== cpr-4 (Cathepsin B-like cysteine proteinase 4) in Caenorhabditis elegans ==

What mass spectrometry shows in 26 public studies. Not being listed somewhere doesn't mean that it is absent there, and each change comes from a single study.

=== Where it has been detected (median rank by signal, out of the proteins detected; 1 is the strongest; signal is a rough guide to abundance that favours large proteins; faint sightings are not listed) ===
- intestine; #230 of 2100 (1 study)
- L4 larva; #560 of 3800 (2 studies, 480 to 640)
- larva; #690 of 3300 (1 study)
- whole animal; #910 of 3300 (4 studies, 130 to 1600)
- whole body; #1200 of 5100 (6 studies, 720 to 2600)
- gonad; #920 of 2500 (1 study)
- gravid adult; #1300 of 3400 (1 study)
- young adult; #2000 of 5200 (2 studies, 140 to 3800)
- adult worm; #1400 of 2100 (1 study)
- whole organism; #1900 of 3800 (7 studies, 290 to 2500)

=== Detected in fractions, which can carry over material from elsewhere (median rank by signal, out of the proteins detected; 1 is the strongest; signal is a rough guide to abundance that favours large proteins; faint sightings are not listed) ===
- L4 larva, mitochondria; #500 of 5900 (1 study)
- whole-animal lysate, soluble fraction; #950 of 4000 (1 study)

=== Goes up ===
- single whole adult Caenorhabditis elegans worms; adult day 10 vs adult day 1: 2.5x (n=10)
- single whole adult Caenorhabditis elegans worms; adult day 10 vs adult day 5: 2x (n=10)
- whole daf-2(e1370) mutant Caenorhabditis elegans larvae; L3 larvae (exiting dauer) vs dauer larvae: 27x (n=3)
- insoluble protein aggregates from Caenorhabditis elegans; day 6 vs day 0, wild type: 3.5x (n=3)
- whole adult Caenorhabditis elegans worms fed E. coli HT115; tif-1A RNAi vs control RNAi at adult day 12: 1.6x (n=5)
- whole adult Caenorhabditis elegans worms fed E. coli HT115; adult day 12 vs adult day 2, both control RNAi: 2x (n=5)
- whole 4-day-old adult Caenorhabditis elegans EG1285 unc-47p::GFP GABAergic reporter worms; 200 µg/mL silica nanoparticles vs water mock control: 2.5x (n=6)

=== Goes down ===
- whole Caenorhabditis elegans worms; ufd-3 mutant vs wild type: 2.5x (n=3)
- whole adult C. elegans worms; day 15 vs day 1 of adulthood, wild type: 3.4x (n=4)
- whole adult Caenorhabditis elegans worms fed E. coli HT115; ncl-1 RNAi vs control RNAi at adult day 12: 1.5x (n=5)
- whole adult Caenorhabditis elegans wild-type N2 worms; Pseudomonas aeruginosa PA14 infection vs E. coli OP50 in wild-type worms: 4.3x (n=5)
- whole adult Caenorhabditis elegans npr-8 mutant worms; Pseudomonas aeruginosa PA14 infection vs E. coli OP50 in npr-8 mutant worms: quantified only in npr-8 OP50 (n=5)
- young adult Caenorhabditis elegans worms; vhl-1(ok161) mutant vs wild type: quantified only in wild type (n=3)
- whole day 5 adult Caenorhabditis elegans worms; rpn-6 RNAi vs empty vector RNAi: 2x (n=3)
- 1-day-old adult Caenorhabditis elegans sek-1 mutant worms; cisplatin (300 ug/ml, 6 h) vs untreated, in sek-1 mutants: 1.5x (n=4)

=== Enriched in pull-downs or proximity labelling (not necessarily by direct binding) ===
- streptavidin pull-downs from young adult Caenorhabditis elegans with transgenes expressed in body wall muscle; UNC-45-miniTurbo proximity labelling vs muscle cytosolic TurboID: quantified only in UNC-45 miniTurbo (n=5)

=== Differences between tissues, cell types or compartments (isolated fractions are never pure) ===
- Caenorhabditis elegans; gonad vs intestine, single-worm tissue: 9x lower (n=6)
- Caenorhabditis elegans; gonad vs intestine, tissue pooled from five worms: 6.7x lower (n=4)
- Caenorhabditis elegans; gonad vs intestine: 17x lower (n=3)